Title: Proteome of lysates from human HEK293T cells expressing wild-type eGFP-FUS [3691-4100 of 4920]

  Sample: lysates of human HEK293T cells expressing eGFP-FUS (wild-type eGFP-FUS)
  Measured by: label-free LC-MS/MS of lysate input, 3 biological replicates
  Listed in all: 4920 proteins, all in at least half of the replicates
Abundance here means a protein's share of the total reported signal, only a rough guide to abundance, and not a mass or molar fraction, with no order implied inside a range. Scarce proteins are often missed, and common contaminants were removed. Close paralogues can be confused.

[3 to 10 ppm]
gene	protein name
ABCB6	ATP-binding cassette sub-family B member 6
ABHD17B	Alpha/beta hydrolase domain-containing protein 17B
ACBD6	Acyl-CoA-binding domain-containing protein 6
ACSF2	Medium-chain acyl-CoA ligase ACSF2, mitochondrial
ACTR5	Actin-related protein 5
ADO	2-aminoethanethiol dioxygenase
AHNAK2	Protein AHNAK2
AIDA	Axin interactor, dorsalization-associated protein
AKAP11	A-kinase anchor protein 11
AKAP8	A-kinase anchor protein 8
AKT1	RAC-alpha serine/threonine-protein kinase
ALAD	Delta-aminolevulinic acid dehydratase
ALG10B/ALG10	Dol-P-Glc:Glc(2)Man(9)GlcNAc(2)-PP-Dol alpha-1,2-glucosyltransferase
ALKBH1	Nucleic acid dioxygenase ALKBH1
ALKBH5	RNA demethylase ALKBH5
ANAPC2	Anaphase-promoting complex subunit 2
ANK1	Ankyrin-1
ANKRD40	Ankyrin repeat domain-containing protein 40
ANKRD52	Serine/threonine-protein phosphatase 6 regulatory ankyrin repeat subunit C
ANXA4	Annexin A4
APLP2	Amyloid beta precursor like protein 2
ARF3	ADP-ribosylation factor 3
ARHGEF18	Rho guanine nucleotide exchange factor 18
ARLN	Sarcoplasmic/endoplasmic reticulum calcium ATPase regulator ARLN
ARMC9	LisH domain-containing protein ARMC9
AS3MT	Arsenite methyltransferase
ASAH1	Acid ceramidase
ASDURF	ASNSD1 upstream open reading frame protein
ASH2L	Set1/Ash2 histone methyltransferase complex subunit ASH2
ASRGL1	Isoaspartyl peptidase/L-asparaginase
ATG13	Autophagy-related protein 13
ATG16L1	Autophagy-related protein 16-1
ATP1B1	Sodium/potassium-transporting ATPase subunit beta-1
ATP2C1	Calcium-transporting ATPase type 2C member 1
ATP6V0D2	V-type proton ATPase subunit d 2
ATRN	Attractin
AURKB	Aurora kinase B
AVEN	Cell death regulator Aven
B3GAT3	Galactosylgalactosylxylosylprotein 3-beta-glucuronosyltransferase 3
BAG4	BAG family molecular chaperone regulator 4
BAG5	BAG family molecular chaperone regulator 5
BAIAP2	BAR/IMD domain-containing adapter protein 2
BCAS3	BCAS3 microtubule associated cell migration factor
BCKDHB	2-oxoisovalerate dehydrogenase subunit beta, mitochondrial
BCL10	B-cell lymphoma/leukemia 10
BET1	BET1 homolog
BIN1	Myc box-dependent-interacting protein 1
BLTP3A	Bridge-like lipid transfer protein family member 3A
BOLA1	BolA-like protein 1
C11orf68	UPF0696 protein C11orf68
C11orf98	Uncharacterized protein C11orf98
C9orf78	Splicing factor C9orf78
CALCOCO1	Calcium-binding and coiled-coil domain-containing protein 1
CAMSAP1	Calmodulin-regulated spectrin-associated protein 1
CASP6	Caspase-6
CASP7	Caspase-7
CCDC51	Mitochondrial potassium channel
CCNA2	Cyclin-A2
CCNDBP1	Cyclin-D1-binding protein 1
CCZ1/CCZ1B	Vacuolar fusion protein CCZ1 homolog
CD59	CD59 glycoprotein
CDAN1	Codanin-1
CDK9	Cyclin-dependent kinase 9
CEP131	Centrosomal protein of 131 kDa
CEP192	Centrosomal protein of 192 kDa
CERS1	Ceramide synthase 1
CHD1L	Chromodomain-helicase-DNA-binding protein 1-like
CHID1	Chitinase domain-containing protein 1
CHMP2A	Charged multivesicular body protein 2a
CHURC1	Protein Churchill
CIC	Protein capicua homolog
CKAP2	Cytoskeleton-associated protein 2
CLN6	Ceroid-lipofuscinosis neuronal protein 6
CLP1	Polyribonucleotide 5'-hydroxyl-kinase Clp1
CNOT2	CCR4-NOT transcription complex subunit 2
CNPY3	Protein canopy homolog 3
COA3	Cytochrome c oxidase assembly factor 3 homolog, mitochondrial
COL4A1	Collagen alpha-1(IV) chain
COMMD7	COMM domain-containing protein 7
COQ3	Ubiquinone biosynthesis O-methyltransferase, mitochondrial
COQ7	NADPH-dependent 3-demethoxyubiquinone 3-hydroxylase, mitochondrial
CPPED1	Serine/threonine-protein phosphatase CPPED1
CRAT	Carnitine O-acetyltransferase
CRELD2	Protein disulfide isomerase CRELD2
CRTC2	CREB-regulated transcription coactivator 2
CSTF2T	Cleavage stimulation factor subunit 2 tau variant
CTSL	Procathepsin L
CUEDC2	CUE domain-containing protein 2
CXorf38	Uncharacterized protein CXorf38
DBT	Lipoamide acyltransferase component of branched-chain alpha-keto acid dehydrogenase complex, mitochondrial
DCUN1D1	DCN1-like protein 1
DDHD2	Triacylglycerol hydrolase DDHD2
DDX47	Probable ATP-dependent RNA helicase DDX47
DDX50	ATP-dependent RNA helicase DDX50
DDX52	Probable ATP-dependent RNA helicase DDX52
DHRS7B	Dehydrogenase/reductase SDR family member 7B
DHX34	Probable ATP-dependent RNA helicase DHX34
DIMT1	Dimethyladenosine transferase
DIS3L2	DIS3-like exonuclease 2
DNAJC12	DnaJ homolog subfamily C member 12
DNAJC17	DnaJ homolog subfamily C member 17
DNMBP	Dynamin-binding protein
DOCK5	Dedicator of cytokinesis protein 5
DPAGT1	UDP-N-acetylglucosamine--dolichyl-phosphate N-acetylglucosaminephosphotransferase
DPH1	2-(3-amino-3-carboxypropyl)histidine synthase subunit 1
DTNBP1	Dysbindin
DUS2	tRNA-dihydrouridine(20) synthase [NAD(P)+]-like
EGFR	Epidermal growth factor receptor
EIF4EBP1	Eukaryotic translation initiation factor 4E-binding protein 1
EIF4EBP2	Eukaryotic translation initiation factor 4E-binding protein 2
ELP5	Elongator complex protein 5
EMC10	ER membrane protein complex subunit 10
EMG1	Ribosomal RNA small subunit methyltransferase NEP1
EPHX2	Bifunctional epoxide hydrolase 2
ERAL1	GTPase Era, mitochondrial
ERCC2	General transcription and DNA repair factor IIH helicase subunit XPD
ETNK1	Ethanolamine kinase 1
EVL	Ena/VASP-like protein
FASTKD2	FAST kinase domain-containing protein 2, mitochondrial
FAT1	Protocadherin Fat 1
FBLL1	RNA 2'-O-methyltransferase FBLL1
FBXO44	F-box only protein 44
FBXW11	F-box/WD repeat-containing protein 11
FNBP1	Formin-binding protein 1
FUNDC2	FUN14 domain-containing protein 2
GADD45GIP1	Large ribosomal subunit protein mL64
GAN	Gigaxonin
GATAD2B	Transcriptional repressor p66-beta
GCA	Grancalcin
GGA3	ADP-ribosylation factor-binding protein GGA3
GGACT	Gamma-glutamylaminecyclotransferase
GGCX	Vitamin K-dependent gamma-carboxylase
GID4	Glucose-induced degradation protein 4 homolog
GIT2	ARF GTPase-activating protein GIT2
GNA13	Guanine nucleotide-binding protein subunit alpha-13
GPD2	Glycerol-3-phosphate dehydrogenase, mitochondrial
GSTA4	Glutathione S-transferase A4
GTF2A2	Transcription initiation factor IIA subunit 2
GTPBP8	GTP-binding protein 8
H1-0	Histone H1.0
HACD2	Very-long-chain (3R)-3-hydroxyacyl-CoA dehydratase 2
HAUS2	HAUS augmin-like complex subunit 2
HDAC8	Histone deacetylase 8
HLCS	Biotin--protein ligase
HNRNPLL	Heterogeneous nuclear ribonucleoprotein L-like
HOMER3	Homer protein homolog 3
HPS5	BLOC-2 complex member HPS5
HS1BP3	HCLS1-binding protein 3
HSPA12A	Heat shock 70 kDa protein 12A
HSPA1L	Heat shock 70 kDa protein 1-like
HTATIP2	Protein HTATIP2
HTD2	Hydroxyacyl-thioester dehydratase type 2, mitochondrial
IER3IP1	Immediate early response 3-interacting protein 1
IGF2BP2	Insulin-like growth factor 2 mRNA-binding protein 2
IKBKB	Inhibitor of nuclear factor kappa-B kinase subunit beta
ISCA2	Iron-sulfur cluster assembly 2 homolog, mitochondrial
ISCU	Iron-sulfur cluster assembly enzyme ISCU
KATNA1	Katanin p60 ATPase-containing subunit A1
KIF5C	Kinesin heavy chain isoform 5C
LGMN	Legumain
LLPH	Protein LLP homolog
LRCH2	Leucine-rich repeat and calponin homology domain-containing protein 2
LRRC20	Leucine-rich repeat-containing protein 20
LRSAM1	E3 ubiquitin-protein ligase LRSAM1
LRWD1	Leucine-rich repeat and WD repeat-containing protein 1
LYRM2	LYR motif-containing protein 2
MADD	MAP kinase-activating death domain protein
MAGEB2	Melanoma-associated antigen B2
MALT1	Mucosa-associated lymphoid tissue lymphoma translocation protein 1
MAN2B1	Lysosomal alpha-mannosidase
MASTL	Serine/threonine-protein kinase greatwall
MCAT	Malonyl-CoA-acyl carrier protein transacylase, mitochondrial
MCFD2	Multiple coagulation factor deficiency protein 2
MED17	Mediator of RNA polymerase II transcription subunit 17
MED4	Mediator of RNA polymerase II transcription subunit 4
MEGF8	Multiple epidermal growth factor-like domains protein 8
MEMO1	Protein MEMO1
METTL14	N(6)-adenosine-methyltransferase non-catalytic subunit METTL14
METTL2A	tRNA N(3)-cytidine methyltransferase METTL2A
MFN2	Mitofusin-2
MGAT2	Alpha-1,6-mannosyl-glycoprotein 2-beta-N-acetylglucosaminyltransferase
MIEN1	Migration and invasion enhancer 1
MINK1	Misshapen-like kinase 1
MIOS	GATOR2 complex protein MIOS
MORF4L2	Mortality factor 4-like protein 2
MPP2	MAGUK p55 subfamily member 2
MRM3	rRNA methyltransferase 3, mitochondrial
MRPL18	Large ribosomal subunit protein uL18m
MRPL2	Large ribosomal subunit protein uL2m
MRPL22	Large ribosomal subunit protein uL22m
MRPL30	Large ribosomal subunit protein uL30m
MRPL32	Large ribosomal subunit protein bL32m
MRPL57	Large ribosomal subunit protein mL63
MRPS14	Small ribosomal subunit protein uS14m
MRPS18A	Large ribosomal subunit protein mL66
MRTFA	Myocardin-related transcription factor A
MT-ND4	NADH-ubiquinone oxidoreductase chain 4
MTX1	Metaxin-1
MTX2	Metaxin-2
MYADM	Myeloid-associated differentiation marker
MYO9A	Unconventional myosin-IXa
NAA20	N-alpha-acetyltransferase 20
NAGLU	Alpha-N-acetylglucosaminidase
NAPG	Gamma-soluble NSF attachment protein
NDUFB5	NADH dehydrogenase [ubiquinone] 1 beta subcomplex subunit 5, mitochondrial
NDUFB6	NADH dehydrogenase [ubiquinone] 1 beta subcomplex subunit 6
NDUFC2/NDUFC2-KCTD14	NADH dehydrogenase [ubiquinone] 1 subunit C2
NDUFS6	NADH dehydrogenase [ubiquinone] iron-sulfur protein 6, mitochondrial
NID1	Nidogen-1
NKTR	NK-tumor recognition protein
NLRC3	NLR family CARD domain-containing protein 3
NME3	Nucleoside diphosphate kinase 3
NOL6	Nucleolar protein 6
NOP9	Nucleolar protein 9
NSUN5	28S rRNA (cytosine-C(5))-methyltransferase
NUP54	Nucleoporin p54
NUP58	Nucleoporin p58/p45
ORC4	Origin recognition complex subunit 4
ORMDL1	ORM1-like protein 1
OTUD7B	OTU domain-containing protein 7B
OXSM	3-oxoacyl-[acyl-carrier-protein] synthase, mitochondrial
PACS1	Phosphofurin acidic cluster sorting protein 1
PALD1	Paladin
PAN2	PAN2-PAN3 deadenylation complex catalytic subunit PAN2
PARVA	Alpha-parvin
PAXX	Protein PAXX
PCYT2	Ethanolamine-phosphate cytidylyltransferase
PDE8A	High affinity cAMP-specific and IBMX-insensitive 3',5'-cyclic phosphodiesterase 8A
PDF	Peptide deformylase, mitochondrial
PDK2	[Pyruvate dehydrogenase (acetyl-transferring)] kinase isozyme 2, mitochondrial
PDP1	[Pyruvate dehydrogenase [acetyl-transferring]]-phosphatase 1, mitochondrial
PDRG1	p53 and DNA damage-regulated protein 1
PFKFB2	6-phosphofructo-2-kinase/fructose-2,6-bisphosphatase 2
PHKG2	Phosphorylase b kinase gamma catalytic chain, liver/testis isoform
PI4K2A	Phosphatidylinositol 4-kinase type 2-alpha
PIGG	GPI ethanolamine phosphate transferase 2, catalytic subunit
PIP5K1A	Phosphatidylinositol 4-phosphate 5-kinase type-1 alpha
PJA2	E3 ubiquitin-protein ligase Praja-2
PLEKHA5	Pleckstrin homology domain-containing family A member 5
PLK1	Serine/threonine-protein kinase PLK1
POLD3	DNA polymerase delta subunit 3
POLDIP3	Polymerase delta-interacting protein 3
POLE2	DNA polymerase epsilon subunit 2
POLR3G	DNA-directed RNA polymerase III subunit RPC7
POLR3H	DNA-directed RNA polymerase III subunit RPC8
POLR3K	DNA-directed RNA polymerase III subunit RPC10
POM121C/POM121	Nuclear envelope pore membrane protein POM 121C
POMGNT2	Protein O-linked-mannose beta-1,4-N-acetylglucosaminyltransferase 2
POMK	Protein O-mannose kinase
POP4	Ribonuclease P protein subunit p29
POP5	Ribonuclease P/MRP protein subunit POP5
PPCS	Phosphopantothenate--cysteine ligase
PPIC	Peptidyl-prolyl cis-trans isomerase C
PPIE	Peptidyl-prolyl cis-trans isomerase E
PPOX	Protoporphyrinogen oxidase
PPP2R5E	Serine/threonine-protein phosphatase 2A 56 kDa regulatory subunit epsilon isoform
PRKAA2	5'-AMP-activated protein kinase catalytic subunit alpha-2
PRMT9	Protein arginine N-methyltransferase 9
PSEN2	Presenilin-2
PTBP2	Polypyrimidine tract-binding protein 2
PTPMT1	Phosphatidylglycerophosphatase and protein-tyrosine phosphatase 1
PXN	Paxillin
QPCTL	Glutaminyl-peptide cyclotransferase-like protein
RAB23	Ras-related protein Rab-23
RAB2B	Ras-related protein Rab-2B
RAB3D	Ras-related protein Rab-3D
RABL3	Rab-like protein 3
RAC3	Ras-related C3 botulinum toxin substrate 3
RAF1	RAF proto-oncogene serine/threonine-protein kinase
RALGAPA2	Ral GTPase-activating protein subunit alpha-2
RANBP10	Ran-binding protein 10
RANBP6	Ran-binding protein 6
RAP1A	Ras-related protein Rap-1A
RARS2	Probable arginine--tRNA ligase, mitochondrial
RASA1	Ras GTPase-activating protein 1
RBSN	Rabenosyn-5
RDH14	Retinol dehydrogenase 14
REL	Proto-oncogene c-Rel
RETSAT	All-trans-retinol 13,14-reductase
RHOC	Rho-related GTP-binding protein RhoC
RNF113A	E3 ubiquitin-protein ligase RNF113A
RNF220	E3 ubiquitin-protein ligase RNF220
RNF25	E3 ubiquitin-protein ligase RNF25
RNF7	RING-box protein 2
RNGTT	mRNA-capping enzyme
RNPS1	RNA-binding protein with serine-rich domain 1
ROMO1	Reactive oxygen species modulator 1
RPP21	Ribonuclease P protein subunit p21
RPP25L	Ribonuclease P protein subunit p25-like protein
RRAS2	Ras-related protein R-Ras2
RRP15	RRP15-like protein
S100A8	Protein S100-A8
SAP18	Histone deacetylase complex subunit SAP18
SCAPER	S phase cyclin A-associated protein in the endoplasmic reticulum
SCARB1	Scavenger receptor class B member 1
SCFD2	Sec1 family domain-containing protein 2
SDC1	Syndecan-1
SDF2	Stromal cell-derived factor 2
SDHAF3	Succinate dehydrogenase assembly factor 3, mitochondrial
SDHD	Succinate dehydrogenase [ubiquinone] cytochrome b small subunit, mitochondrial
SENP8	Sentrin-specific protease 8
SESN2	Sestrin-2
SETD7	Histone-lysine N-methyltransferase SETD7
SFXN4	Sideroflexin-4
SGPL1	Sphingosine-1-phosphate lyase 1
SH3BGRL2	SH3 domain-binding glutamic acid-rich-like protein 2
SH3PXD2A	SH3 and PX domain-containing protein 2A
SHQ1	Protein SHQ1 homolog
SIRT2	NAD-dependent protein deacetylase sirtuin-2
SLAIN1	SLAIN motif-containing protein 1
SLC12A9	Solute carrier family 12 member 9
SLC25A24	Mitochondrial adenyl nucleotide antiporter SLC25A24
SLC25A4	ADP/ATP translocase 1
SLC2A1	Solute carrier family 2, facilitated glucose transporter member 1
SLC38A1	Sodium-coupled neutral amino acid symporter 1
SLC39A7	Zinc transporter SLC39A7
SLC4A2	Anion exchange protein 2
SLC7A5	Large neutral amino acids transporter small subunit 1
SLX9	Ribosome biogenesis protein SLX9 homolog
SMAP1	Stromal membrane-associated protein 1
SMARCB1	SWI/SNF-related matrix-associated actin-dependent regulator of chromatin subfamily B member 1
SMC1B	Structural maintenance of chromosomes protein 1B
SMG7	Nonsense-mediated mRNA decay factor SMG7
SMG9	Nonsense-mediated mRNA decay factor SMG9
SNAP23	Synaptosomal-associated protein 23
SNUPN	Snurportin-1
SORL1	Sortilin-related receptor
SOWAHB	Ankyrin repeat domain-containing protein SOWAHB
SPRYD7	SPRY domain-containing protein 7
SRSF9	Serine/arginine-rich splicing factor 9
STAG1	Cohesin subunit SA-1
STAM2	Signal transducing adapter molecule 2
STAT2	Signal transducer and activator of transcription 2
STIM1	Stromal interaction molecule 1
STK3	Serine/threonine-protein kinase 3
STRBP	Spermatid perinuclear RNA-binding protein
STX8	Syntaxin-8
SURF2	Surfeit locus protein 2
SYNGR1	Synaptogyrin-1
SYNJ2BP	Synaptojanin-2-binding protein
SYNRG	Synergin gamma
SZRD1	SUZ RNA-binding domain-containing
TAF9B/TAF9	Transcription initiation factor TFIID subunit 9B
TAX1BP3	Tax1-binding protein 3
TBC1D10A	TBC1 domain family member 10A
TBC1D24	TBC1 domain family member 24
TBCEL	Tubulin-specific chaperone cofactor E-like protein
TBL2	Transducin beta-like protein 2
TCEAL4	Transcription elongation factor A protein-like 4
TEX10	Testis-expressed protein 10
TIMM17B	Mitochondrial import inner membrane translocase subunit Tim17-B
TIMM23/TIMM23B	Mitochondrial import inner membrane translocase subunit Tim23
TJP1	Tight junction protein 1
TLE5	TLE family member 5
TLK2	Serine/threonine-protein kinase tousled-like 2
TMA7	Translation machinery-associated protein 7
TMBIM6	Bax inhibitor 1
TMEM230	Transmembrane protein 230
TMEM256	Transmembrane protein 256
TMLHE	Trimethyllysine dioxygenase, mitochondrial
TNFAIP8	Tumor necrosis factor alpha-induced protein 8
TNRC6B	Trinucleotide repeat-containing gene 6B protein
TOMM20	Mitochondrial import receptor subunit TOM20 homolog
TOMM5	Mitochondrial import receptor subunit TOM5 homolog
TOMM7	Mitochondrial import receptor subunit TOM7 homolog
TONSL	Tonsoku-like protein
TRABD	TraB domain-containing protein
TRAPPC2B/TRAPPC2	Trafficking protein particle complex subunit 2B
TRIAP1	TP53-regulated inhibitor of apoptosis 1
TRIP10	Cdc42-interacting protein 4
TRMT10A	tRNA methyltransferase 10 homolog A
TRMT11	tRNA (guanine(10)-N(2))-methyltransferase TRMT11
TRMT2A	tRNA (uracil-5-)-methyltransferase homolog A
TRMT61B	tRNA (adenine(58)-N(1))-methyltransferase, mitochondrial
TSPYL1	Testis-specific Y-encoded-like protein 1
TUBGCP4	Gamma-tubulin complex component 4
TUSC2	Tumor suppressor candidate 2
UCK1	Uridine-cytidine kinase 1
UFSP2	Ufm1-specific protease 2
ULK3	Serine/threonine-protein kinase ULK3
UNK	RING finger protein unkempt homolog
UQCR10	Cytochrome b-c1 complex subunit 9
URB2	Unhealthy ribosome biogenesis protein 2 homolog
URM1	Ubiquitin-related modifier 1
USP16	Ubiquitin carboxyl-terminal hydrolase 16
USP25	Ubiquitin carboxyl-terminal hydrolase 25
UTP14A	U3 small nucleolar RNA-associated protein 14 homolog A
UXT	Protein UXT
VPS26B	Vacuolar protein sorting-associated protein 26B
VPS41	Vacuolar protein sorting-associated protein 41 homolog
WASHC2C	WASH complex subunit 2C
WASHC3	WASH complex subunit 3
WASL	Actin nucleation-promoting factor WASL
WDR41	WD repeat-containing protein 41
WIPI2	WD repeat domain phosphoinositide-interacting protein 2
WNK3	Serine/threonine-protein kinase WNK3
WTAP	Pre-mRNA-splicing regulator WTAP
YIF1B	Protein YIF1B
YIPF5	Protein YIPF5
ZC3H11A	Zinc finger CCCH domain-containing protein 11A
ZC3HC1	Zinc finger C3HC-type protein 1
ZDHHC6	Palmitoyltransferase ZDHHC6
ZFAND5	AN1-type zinc finger protein 5
ZFP91	E3 ubiquitin-protein ligase ZFP91
ZNF318	Zinc finger protein 318
ZNF326	DBIRD complex subunit ZNF326
ZNF574	Zinc finger protein 574
ZNF638	Zinc finger protein 638
ZNFX1	NFX1-type zinc finger-containing protein 1
ZSWIM8	Zinc finger SWIM domain-containing protein 8